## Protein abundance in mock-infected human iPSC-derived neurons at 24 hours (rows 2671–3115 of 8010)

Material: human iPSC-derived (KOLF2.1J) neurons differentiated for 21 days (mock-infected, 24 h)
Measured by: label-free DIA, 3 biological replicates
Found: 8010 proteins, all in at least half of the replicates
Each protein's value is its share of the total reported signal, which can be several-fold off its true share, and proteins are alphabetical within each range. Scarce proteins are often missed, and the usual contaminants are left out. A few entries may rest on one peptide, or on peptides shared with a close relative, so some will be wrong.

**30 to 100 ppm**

| Gene name | Name |
| --- | --- |
| ABCA3 | Phospholipid-transporting ATPase ABCA3 |
| ACO1 | Cytoplasmic aconitate hydratase |
| ATG7 | Ubiquitin-like modifier-activating enzyme ATG7 |
| ATP2C1 | Calcium-transporting ATPase type 2C member 1 |
| ATPAF1 | ATP synthase mitochondrial F1 complex assembly factor 1 |
| BAG1 | BAG family molecular chaperone regulator 1 |
| BAG5 | BAG family molecular chaperone regulator 5 |
| BAIAP2 | BAR/IMD domain-containing adapter protein 2 |
| BLVRB | Flavin reductase (NADPH) |
| CD59 | CD59 glycoprotein |
| CMIP | C-Maf-inducing protein |
| COX7A2L | Cytochrome c oxidase subunit 7A2-like, mitochondrial |
| DCC | Netrin receptor DCC |
| DDX18 | ATP-dependent RNA helicase DDX18 |
| DYRK1A/DYRK1B | Dual specificity tyrosine-phosphorylation-regulated kinase 1A |
| EFR3B | Protein EFR3 homolog B |
| EIF4E2 | Eukaryotic translation initiation factor 4E type 2 |
| ELP1 | Elongator complex protein 1 |
| ERAP1 | Endoplasmic reticulum aminopeptidase 1 |
| EXOC8 | Exocyst complex component 8 |
| FN3KRP | Ketosamine-3-kinase |
| GALK1 | Galactokinase |
| GRPEL1 | GrpE protein homolog 1, mitochondrial |
| HEXA | Beta-hexosaminidase subunit alpha |
| HSPBP1 | Hsp70-binding protein 1 |
| IGFBPL1 | Insulin-like growth factor-binding protein-like 1 |
| JAGN1 | Protein jagunal homolog 1 |
| MICALL1 | MICAL-like protein 1 |
| NCK1 | SH2/SH3 adapter protein NCK1 |
| NF1 | Neurofibromin |
| OXR1 | Oxidation resistance protein 1 |
| PACS2 | Phosphofurin acidic cluster sorting protein 2 |
| PCDHGB6 | Protocadherin gamma-B6 |
| PCNP | PEST proteolytic signal-containing nuclear protein |
| PDCD5 | Programmed cell death protein 5 |
| PLXNA3 | Plexin-A3 |
| PNPLA8 | Calcium-independent phospholipase A2-gamma |
| RAI14 | Ankycorbin |
| RPLP2 | Large ribosomal subunit protein P2 |
| RPS6KB1 | Ribosomal protein S6 kinase beta-1 |
| SARS2 | Serine--tRNA ligase, mitochondrial |
| SCAMP4 | Secretory carrier-associated membrane protein 4 |
| SCRIB | Protein scribble homolog |
| SDR39U1 | Epimerase family protein SDR39U1 |
| SLC25A20 | Mitochondrial carnitine/acylcarnitine carrier protein |
| SRPRA | Signal recognition particle receptor subunit alpha |
| STAT3 | Signal transducer and activator of transcription 3 |
| SUPV3L1 | ATP-dependent RNA helicase SUPV3L1, mitochondrial |
| TBC1D17 | TBC1 domain family member 17 |
| TBC1D9B | TBC1 domain family member 9B |
| TBRG4 | FAST kinase domain-containing protein 4 |
| TCF25 | Ribosome quality control complex subunit TCF25 |
| TMEM132E | Transmembrane protein 132E |
| TOM1L2 | TOM1-like protein 2 |
| TOMM20 | Mitochondrial import receptor subunit TOM20 homolog |
| TPM1 | Tropomyosin alpha-1 chain |
| TSC2 | Tuberin |
| TXNL4A | Thioredoxin-like protein 4A |
| U2SURP | U2 snRNP-associated SURP motif-containing protein |
| UFC1 | Ubiquitin-fold modifier-conjugating enzyme 1 |
| USP32 | Ubiquitin carboxyl-terminal hydrolase 32 |
| WDFY3 | WD repeat and FYVE domain-containing protein 3 |
| XKR7 | XK-related protein 7 |

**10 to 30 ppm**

| Gene name | Protein |
| --- | --- |
| ABCB7 | Iron-sulfur clusters transporter ABCB7, mitochondrial |
| ABCF2 | ATP-binding cassette sub-family F member 2 |
| ABLIM2 | Actin-binding LIM protein 2 |
| ACOT8 | Acyl-coenzyme A thioesterase 8 |
| ACTR3B/ACTR3C | Actin-related protein 3B |
| ADGRG2 | Adhesion G-protein coupled receptor G2 |
| ADGRL3 | Adhesion G protein-coupled receptor L3 |
| ADNP | Activity-dependent neuroprotector homeobox protein |
| AGO4/AGO2/AGO1/… | Protein argonaute-4 |
| AKAP8L | A-kinase anchor protein 8-like |
| AKAP9 | A-kinase anchor protein 9 |
| ALAD | Delta-aminolevulinic acid dehydratase |
| ALDH1L1/ALDH1L2 | Cytosolic 10-formyltetrahydrofolate dehydrogenase |
| ALG1 | Chitobiosyldiphosphodolichol beta-mannosyltransferase |
| AMT | Aminomethyltransferase, mitochondrial |
| ANKHD1/ANKRD17 | Ankyrin repeat and KH domain-containing protein 1 |
| ANKRD13A | Ankyrin repeat domain-containing protein 13A |
| ANKZF1 | tRNA endonuclease ANKZF1 |
| ANTXR1/ANTXR2 | Anthrax toxin receptor 1 |
| AP3M2 | AP-3 complex subunit mu-2 |
| AP3S2 | AP-3 complex subunit sigma-2 |
| APBB1 | Amyloid beta precursor protein binding family B member 1 |
| ARFGEF3 | Brefeldin A-inhibited guanine nucleotide-exchange protein 3 |
| ARGLU1 | Arginine and glutamate-rich protein 1 |
| ARHGEF11 | Rho guanine nucleotide exchange factor 11 |
| ARHGEF2 | Rho guanine nucleotide exchange factor 2 |
| ARIH2 | E3 ubiquitin-protein ligase ARIH2 |
| ARL2BP | ADP-ribosylation factor-like protein 2-binding protein |
| ARMC8 | Armadillo repeat-containing protein 8 |
| ARMC9 | LisH domain-containing protein ARMC9 |
| ARMT1 | Damage-control phosphatase ARMT1 |
| ARPIN | Arpin |
| ASRGL1 | Isoaspartyl peptidase/L-asparaginase |
| ATE1 | Arginyl-tRNA--protein transferase 1 |
| ATP2B2 | Plasma membrane calcium-transporting ATPase 2 |
| ATP5IF1 | ATPase inhibitor, mitochondrial |
| BABAM1 | BRISC and BRCA1-A complex member 1 |
| BAX | Apoptosis regulator BAX |
| BAZ1B | Tyrosine-protein kinase BAZ1B |
| BSN | Protein bassoon |
| C2CD2L | Phospholipid transfer protein C2CD2L |
| CAMLG | Guided entry of tail-anchored proteins factor CAMLG |
| CARMIL3 | Capping protein, Arp2/3 and myosin-I linker protein 3 |
| CASKIN1 | Caskin-1 |
| CBARP | Voltage-dependent calcium channel beta subunit-associated regulatory protein |
| CCDC22 | Coiled-coil domain-containing protein 22 |
| CCDC47 | PAT complex subunit CCDC47 |
| CCDC88A | Girdin |
| CCNY | Cyclin-Y |
| CD151 | CD151 antigen |
| CEP97 | Centrosomal protein of 97 kDa |
| CERS1 | Ceramide synthase 1 |
| CFDP1 | Craniofacial development protein 1 |
| CHAMP1 | Chromosome alignment-maintaining phosphoprotein 1 |
| CHCHD6 | MICOS complex subunit MIC25 |
| CHML | Rab proteins geranylgeranyltransferase component A 2 |
| CLDN6 | Claudin-6 |
| CLIP3 | CAP-Gly domain-containing linker protein 3 |
| CLPTM1L | Lipid scramblase CLPTM1L |
| CLPX | ATP-dependent clpX-like chaperone, mitochondrial |
| CNNM2 | Metal transporter CNNM2 |
| CNOT3 | CCR4-NOT transcription complex subunit 3 |
| CNTN5 | Contactin-5 |
| COG6 | Conserved oligomeric Golgi complex subunit 6 |
| COMTD1 | Catechol O-methyltransferase domain-containing protein 1 |
| COPS7A | COP9 signalosome complex subunit 7a |
| COX5A | Cytochrome c oxidase subunit 5A, mitochondrial |
| CPLX2 | Complexin-2 |
| CPSF1 | Cleavage and polyadenylation specificity factor subunit 1 |
| CPSF3 | Cleavage and polyadenylation specificity factor subunit 3 |
| CRTC1 | CREB-regulated transcription coactivator 1 |
| CSTF3 | Cleavage stimulation factor subunit 3 |
| CTSC | Dipeptidyl peptidase 1 |
| CUL4A | Cullin-4A |
| CYLD | Ubiquitin carboxyl-terminal hydrolase CYLD |
| CYRIA | CYFIP-related Rac1 interactor A |
| DACH1 | Dachshund homolog 1 |
| DCUN1D2/DCUN1D1 | DCN1-like protein 2 |
| DDHD2 | Triacylglycerol hydrolase DDHD2 |
| DDX21 | Nucleolar RNA helicase 2 |
| DES | Desmin |
| DGKE | Diacylglycerol kinase epsilon |
| DHTKD1 | 2-oxoadipate dehydrogenase complex component E1 |
| DIS3 | Exosome complex exonuclease RRP44 |
| DISP2 | Protein dispatched homolog 2 |
| DNAJC19 | Mitochondrial import inner membrane translocase subunit TIM14 |
| DNAJC7 | DnaJ homolog subfamily C member 7 |
| DNER | Delta and Notch-like epidermal growth factor-related receptor |
| DNPH1 | 5-hydroxymethyl-dUMP N-hydrolase |
| DOCK11 | Dedicator of cytokinesis protein 11 |
| DPP7 | Dipeptidyl peptidase 2 |
| DRG2 | Developmentally-regulated GTP-binding protein 2 |
| DVL1 | Segment polarity protein dishevelled homolog DVL-1 |
| DYNLT3 | Dynein light chain Tctex-type 3 |
| EEA1 | Early endosome antigen 1 |
| EFL1 | Elongation factor-like GTPase 1 |
| EIF1B/EIF1 | Eukaryotic translation initiation factor 1b |
| EMC2 | ER membrane protein complex subunit 2 |
| EML2 | Echinoderm microtubule-associated protein-like 2 |
| EPHB1 | Ephrin type-B receptor 1 |
| EPN2 | Epsin-2 |
| EPPK1 | Epiplakin |
| ERH | Enhancer of rudimentary homolog |
| ERLIN1 | Erlin-1 |
| ERMP1 | Endoplasmic reticulum metallopeptidase 1 |
| EXD2 | Exonuclease 3'-5' domain-containing protein 2 |
| EXOSC4 | Exosome complex component RRP41 |
| EXOSC8 | Exosome complex component RRP43 |
| FAM120B | Constitutive coactivator of peroxisome proliferator-activated receptor gamma |
| FAM50A | Protein FAM50A |
| FBXL16 | F-box/LRR-repeat protein 16 |
| FBXO44 | F-box only protein 44 |
| FDXR | NADPH:adrenodoxin oxidoreductase, mitochondrial |
| FLNA | Filamin-A |
| FNBP1 | Formin-binding protein 1 |
| FRY | Protein furry homolog |
| G6PC3 | Glucose-6-phosphatase 3 |
| GABBR1 | Gamma-aminobutyric acid type B receptor subunit 1 |
| GABRB3 | Gamma-aminobutyric acid receptor subunit beta-3 |
| GALE | UDP-glucose 4-epimerase |
| GCH1 | GTP cyclohydrolase 1 |
| GCLC | Glutamate--cysteine ligase catalytic subunit |
| GFOD1 | Glucose-fructose oxidoreductase domain-containing protein 1 |
| GGT7 | Glutathione hydrolase 7 |
| GIGYF2 | GRB10-interacting GYF protein 2 |
| GMIP | GEM-interacting protein |
| GMPPA | Mannose-1-phosphate guanylyltransferase regulatory subunit alpha |
| GNG3 | Guanine nucleotide-binding protein G(I)/G(S)/G(O) subunit gamma-3 |
| GOLGA3 | Golgin subfamily A member 3 |
| GOLGA7/GOLGA7B | Golgin subfamily A member 7 |
| GOLPH3 | Golgi phosphoprotein 3 |
| GPC1 | Glypican-1 |
| GRM2 | Metabotropic glutamate receptor 2 |
| GRWD1 | Glutamate-rich WD repeat-containing protein 1 |
| HCN3/HCN1/HCN4 | Potassium/sodium hyperpolarization-activated cyclic nucleotide-gated channel 3 |
| HDHD3 | Haloacid dehalogenase-like hydrolase domain-containing protein 3 |
| HEBP2 | Heme-binding protein 2 |
| HMG20A | High mobility group protein 20A |
| HMGN2/HMGN4 | Non-histone chromosomal protein HMG-17 |
| HOMER1 | Homer protein homolog 1 |
| HTT | Huntingtin |
| HYCC2 | Hyccin 2 |
| IFT25 | Intraflagellar transport protein 25 homolog |
| IGBP1 | Immunoglobulin-binding protein 1 |
| ISL1 | Insulin gene enhancer protein ISL-1 |
| ITM2C | Integral membrane protein 2C |
| IWS1 | Protein IWS1 homolog |
| KALRN | Kalirin |
| KAZN | Kazrin |
| KBTBD6/KBTBD7 | Kelch repeat and BTB domain-containing protein 6 |
| KCMF1 | E3 ubiquitin-protein ligase KCMF1 |
| KCTD12 | BTB/POZ domain-containing protein KCTD12 |
| KDELR1 | ER lumen protein-retaining receptor 1 |
| KDM3B | Lysine-specific demethylase 3B |
| KDSR | 3-ketodihydrosphingosine reductase |
| KIF16B | Kinesin-like protein KIF16B |
| KLC4 | Kinesin light chain 4 |
| KLHL42 | Kelch-like protein 42 |
| KRT8 | Keratin, type II cytoskeletal 8 |
| L2HGDH | L-2-hydroxyglutarate dehydrogenase, mitochondrial |
| LDB1 | LIM domain-binding protein 1 |
| LIG3 | DNA ligase 3 |
| LPCAT4 | Lysophospholipid acyltransferase LPCAT4 |
| LRRC8A | Volume-regulated anion channel subunit LRRC8A |
| LSM7 | U6 snRNA-associated Sm-like protein LSm7 |
| LYSMD1/LYSMD2 | LysM and putative peptidoglycan-binding domain-containing protein 1 |
| MAPKAPK5 | MAP kinase-activated protein kinase 5 |
| MBOAT7 | Membrane-bound acylglycerophosphatidylinositol O-acyltransferase MBOAT7 |
| MCU | Calcium uniporter protein, mitochondrial |
| MECR | Enoyl-[acyl-carrier-protein] reductase, mitochondrial |
| MEST | Mesoderm-specific transcript homolog protein |
| METTL14 | N(6)-adenosine-methyltransferase non-catalytic subunit METTL14 |
| METTL9 | Protein-L-histidine N-pros-methyltransferase |
| MFF | Mitochondrial fission factor |
| Mgu | Uroporphyrinogen-III synthase |
| MICAL3 | [F-actin]-monooxygenase MICAL3 |
| MINPP1 | Multiple inositol polyphosphate phosphatase 1 |
| MLYCD | Malonyl-CoA decarboxylase, mitochondrial |
| MMAB | Corrinoid adenosyltransferase MMAB |
| MORC2 | ATPase MORC2 |
| MROH1 | Maestro heat-like repeat-containing protein family member 1 |
| MRPL18 | Large ribosomal subunit protein uL18m |
| MRPL21 | Large ribosomal subunit protein bL21m |
| MRPL45 | Large ribosomal subunit protein mL45 |
| MRPS14 | Small ribosomal subunit protein uS14m |
| MRPS15 | Small ribosomal subunit protein uS15m |
| MRPS2 | Small ribosomal subunit protein uS2m |
| MRPS30 | Large ribosomal subunit protein mL65 |
| MRPS31 | Small ribosomal subunit protein mS31 |
| MRPS35 | Small ribosomal subunit protein mS35 |
| MRTO4 | mRNA turnover protein 4 homolog |
| MSH6 | DNA mismatch repair protein Msh6 |
| MT-ND4 | NADH-ubiquinone oxidoreductase chain 4 |
| MTA1 | Metastasis-associated protein MTA1 |
| MTMR7 | Phosphatidylinositol-3-phosphate phosphatase MTMR7 |
| MTREX | Exosome RNA helicase MTR4 |
| MTX1 | Metaxin-1 |
| NAA25 | N-alpha-acetyltransferase 25, NatB auxiliary subunit |
| NAA35 | N-alpha-acetyltransferase 35, NatC auxiliary subunit |
| NAGA | Alpha-N-acetylgalactosaminidase |
| NAT10 | RNA cytidine acetyltransferase |
| NBAS | NBAS subunit of NRZ tethering complex |
| NEMF | Ribosome quality control complex subunit NEMF |
| NF2 | Merlin |
| NIPA1 | Magnesium transporter NIPA1 |
| NIPSNAP3B/NIPSNAP3A | Protein NipSnap homolog 3B |
| NISCH | Nischarin |
| NKIRAS2 | NF-kappa-B inhibitor-interacting Ras-like protein 2 |
| NLGN3 | Neuroligin-3 |
| NRM | Nurim |
| NT5C | 5'(3')-deoxyribonucleotidase, cytosolic type |
| NT5DC1 | 5'-nucleotidase domain-containing protein 1 |
| NT5DC3 | 5'-nucleotidase domain-containing protein 3 |
| NTNG2 | Netrin-G2 |
| NUDT14 | Uridine diphosphate glucose pyrophosphatase NUDT14 |
| NUP205 | Nuclear pore complex protein Nup205 |
| NUP214 | Nuclear pore complex protein Nup214 |
| OGFR | Opioid growth factor receptor |
| OPTN | Optineurin |
| OSBP2 | Oxysterol-binding protein 2 |
| OSBPL6 | Oxysterol-binding protein-related protein 6 |
| PAK5/PAK4 | Serine/threonine-protein kinase PAK 5 |
| PARD6B/PARD6G | Partitioning defective 6 homolog beta |
| PCDHB3/PCDHB2 | Protocadherin beta-3 |
| PCYT1A | Choline-phosphate cytidylyltransferase A |
| PDCD10 | Programmed cell death protein 10 |
| PDCD2L | Programmed cell death protein 2-like |
| PDPR | Pyruvate dehydrogenase phosphatase regulatory subunit, mitochondrial |
| PEA15 | Astrocytic phosphoprotein PEA-15 |
| PELO | Protein pelota homolog |
| PEX5 | Peroxisomal targeting signal 1 receptor |
| PFDN1 | Prefoldin subunit 1 |
| PFDN2 | Prefoldin subunit 2 |
| PGM3 | Phosphoacetylglucosamine mutase |
| PHACTR4 | Phosphatase and actin regulator 4 |
| PI4KA | Phosphatidylinositol 4-kinase alpha |
| PIGU | GPI-anchor transamidase component PIGU |
| PIK3C2B | Phosphatidylinositol 4-phosphate 3-kinase C2 domain-containing subunit beta |
| PIK3R1 | Phosphatidylinositol 3-kinase regulatory subunit alpha |
| PIP4K2C | Phosphatidylinositol 5-phosphate 4-kinase type-2 gamma |
| PITPNM2 | Membrane-associated phosphatidylinositol transfer protein 2 |
| PLGRKT | Plasminogen receptor (KT) |
| PLPP6 | Polyisoprenoid diphosphate/phosphate phosphohydrolase PLPP6 |
| POGLUT1 | Protein O-glucosyltransferase 1 |
| POGZ | Pogo transposable element with ZNF domain |
| POLDIP3 | Polymerase delta-interacting protein 3 |
| POLR1C | DNA-directed RNA polymerases I and III subunit RPAC1 |
| POMGNT2 | Protein O-linked-mannose beta-1,4-N-acetylglucosaminyltransferase 2 |
| POMK | Protein O-mannose kinase |
| PPIG | Peptidyl-prolyl cis-trans isomerase G |
| PPM1F | Protein phosphatase 1F |
| PPM1L | Protein phosphatase 1L |
| PPP1R12A | Protein phosphatase 1 regulatory subunit 12A |
| PPP3R1 | Calcineurin subunit B type 1 |
| PPP6C | Serine/threonine-protein phosphatase 6 catalytic subunit |
| PPP6R2 | Serine/threonine-protein phosphatase 6 regulatory subunit 2 |
| PRKAA2 | 5'-AMP-activated protein kinase catalytic subunit alpha-2 |
| PRP4K | Serine/threonine-protein kinase PRP4 homolog |
| PRPSAP1 | Phosphoribosyl pyrophosphate synthase-associated protein 1 |
| PRRC2A | Protein PRRC2A |
| PRRC2B | Protein PRRC2B |
| PRRC2C | Protein PRRC2C |
| PRXL2B | Prostamide/prostaglandin F synthase |
| PSD3 | PH and SEC7 domain-containing protein 3 |
| PSME2 | Proteasome activator complex subunit 2 |
| PTBP3/PTBP1 | Polypyrimidine tract-binding protein 3 |
| PTEN | Phosphatidylinositol 3,4,5-trisphosphate 3-phosphatase and dual-specificity protein phosphatase PTEN |
| PTK7 | Inactive tyrosine-protein kinase 7 |
| PTPN5 | Tyrosine-protein phosphatase non-receptor type 5 |
| PUM1 | Pumilio homolog 1 |
| PURA | Transcriptional activator protein Pur-alpha |
| RAB30 | Ras-related protein Rab-30 |
| RAB4B | Ras-related protein Rab-4B |
| RAB6D/RAB6C | Ras-related protein Rab-6D |
| RABEP1 | Rab GTPase-binding effector protein 1 |
| RABGAP1L | Rab GTPase-activating protein 1-like, isoform 10 |
| RABGEF1 | Rab5 GDP/GTP exchange factor |
| RANBP2/RGPD5/RGPD8 | E3 SUMO-protein ligase RanBP2 |
| RAPGEF6 | Rap guanine nucleotide exchange factor 6 |
| RBM10/RBM5 | RNA-binding protein 10 |
| RBM26 | RNA-binding protein 26 |
| RBMS1 | RNA-binding motif, single-stranded-interacting protein 1 |
| RCN1 | Reticulocalbin-1 |
| RECQL | ATP-dependent DNA helicase Q1 |
| REXO2 | Oligoribonuclease, mitochondrial |
| RIMBP2 | RIMS-binding protein 2 |
| RIMS3 | Regulating synaptic membrane exocytosis protein 3 |
| RIPOR1 | Rho family-interacting cell polarization regulator 1 |
| RMND1 | Required for meiotic nuclear division protein 1 homolog |
| ROCK2 | Rho-associated protein kinase 2 |
| RPA2 | Replication protein A 32 kDa subunit |
| RPRD1A | Regulation of nuclear pre-mRNA domain-containing protein 1A |
| RRAGC | Ras-related GTP-binding protein C |
| RRM1 | Ribonucleoside-diphosphate reductase large subunit |
| RUNDC3B | RUN domain-containing protein 3B |
| SDK1 | Protein sidekick-1 |
| SEC23B | Protein transport protein Sec23B |
| SEMA6D | Semaphorin-6D |
| SEMA7A | Semaphorin-7A |
| SERPINB6/SERPINB8 | Serpin B6 |
| SERPINB7 | Serpin B7 |
| SETD3 | Actin-histidine N-methyltransferase |
| SHANK2 | SH3 and multiple ankyrin repeat domains protein 2 |
| SHPK | Sedoheptulokinase |
| SHPRH | E3 ubiquitin-protein ligase SHPRH |
| SIRPB1/SIRPA | Signal-regulatory protein beta-1 isoform 3 |
| SKIC2 | Superkiller complex protein 2 |
| SLC25A46 | Mitochondrial outer membrane protein SLC25A46 |
| SLC39A10 | Zinc transporter ZIP10 |
| SLC39A7 | Zinc transporter SLC39A7 |
| SLC8A1 | Sodium/calcium exchanger 1 |
| SLC9A6 | Sodium/hydrogen exchanger 6 |
| SMAD4 | Mothers against decapentaplegic homolog 4 |
| SMARCD1 | SWI/SNF-related matrix-associated actin-dependent regulator of chromatin subfamily D member 1 |
| SNW1 | SNW domain-containing protein 1 |
| SNX17 | Sorting nexin-17 |
| SNX24/SNX22 | Sorting nexin-24 |
| SORBS2 | Sorbin and SH3 domain-containing protein 2 |
| SORT1 | Sortilin |
| SPAG9 | C-Jun-amino-terminal kinase-interacting protein 4 |
| SPG7 | Mitochondrial inner membrane m-AAA protease component paraplegin |
| SPIRE1 | Protein spire homolog 1 |
| SQLE | Squalene monooxygenase |
| SRSF12 | Serine/arginine-rich splicing factor 12 |
| SSBP3/SSBP2/SSBP4 | Single-stranded DNA-binding protein 3 |
| STAM | Signal transducing adapter molecule 1 |
| STAT1 | Signal transducer and activator of transcription 1-alpha/beta |
| SUN2 | SUN domain-containing protein 2 |
| SUPT5H | Transcription elongation factor SPT5 |
| SV2B | Synaptic vesicle glycoprotein 2B |
| SVOP | Synaptic vesicle 2-related protein |
| SYNRG | Synergin gamma |
| SYT13 | Synaptotagmin-13 |
| TAB1 | TGF-beta-activated kinase 1 and MAP3K7-binding protein 1 |
| TACO1 | Translational activator of cytochrome c oxidase 1 |
| TAOK2/TAOK1 | Serine/threonine-protein kinase TAO2 |
| TBCK | TBC domain-containing protein kinase-like protein |
| TCP11L1 | T-complex protein 11-like protein 1 |
| TERF2IP | Telomeric repeat-binding factor 2-interacting protein 1 |
| THEM6 | Protein THEM6 |
| THNSL1 | Threonine synthase-like 1 |
| TIMM23B/TIMM23 | Mitochondrial import inner membrane translocase subunit Tim23B |
| TIMMDC1 | Complex I assembly factor TIMMDC1, mitochondrial |
| TIMP2 | Metalloproteinase inhibitor 2 |
| TLE1/TLE4 | Transducin-like enhancer protein 1 |
| TMEFF2 | Tomoregulin-2 |
| TMSB15B/TMSB15A | Thymosin beta-15B |
| TPD52L1 | Tumor protein D53 |
| TRAF6 | TNF receptor-associated factor 6 |
| TRAPPC2B/TRAPPC2 | Trafficking protein particle complex subunit 2B |
| TRAPPC2L | Trafficking protein particle complex subunit 2-like protein |
| TRAPPC6B | Trafficking protein particle complex subunit 6B |
| TRAPPC9 | Trafficking protein particle complex subunit 9 |
| TTC9C | Tetratricopeptide repeat protein 9C |
| TUSC2 | Tumor suppressor candidate 2 |
| TXNRD2 | Thioredoxin reductase 2, mitochondrial |
| UAP1 | UDP-N-acetylhexosamine pyrophosphorylase |
| UBE2L6 | Ubiquitin/ISG15-conjugating enzyme E2 L6 |
| UBR1 | E3 ubiquitin-protein ligase UBR1 |
| UBXN4 | UBX domain-containing protein 4 |
| UGDH | UDP-glucose 6-dehydrogenase |
| ULK3 | Serine/threonine-protein kinase ULK3 |
| USP39 | Ubiquitin carboxyl-terminal hydrolase 39 |
| VASP | Vasodilator-stimulated phosphoprotein |
| VKORC1 | Vitamin K epoxide reductase complex subunit 1 |
| VMA21 | Vacuolar ATPase assembly integral membrane protein VMA21 |
| VPS50 | Syndetin |
| VPS52 | Vacuolar protein sorting-associated protein 52 homolog |
| VPS8 | Vacuolar protein sorting-associated protein 8 homolog |
| WBP11 | WW domain-binding protein 11 |
| WDFY1 | WD repeat and FYVE domain-containing protein 1 |
| WDR13 | WD repeat-containing protein 13 |
| WDR20 | WD repeat-containing protein 20 |
| WDR26 | WD repeat-containing protein 26 |
| WDR5 | WD repeat-containing protein 5 |
| YARS2 | Tyrosine--tRNA ligase, mitochondrial |
| YIF1A | Protein YIF1A |
| YIPF5 | Protein YIPF5 |
| YME1L1 | ATP-dependent zinc metalloprotease YME1L1 |
| ZC3H4 | Zinc finger CCCH domain-containing protein 4 |
| ZNF428 | Zinc finger protein 428 |
| ZNF706 | Zinc finger protein 706 |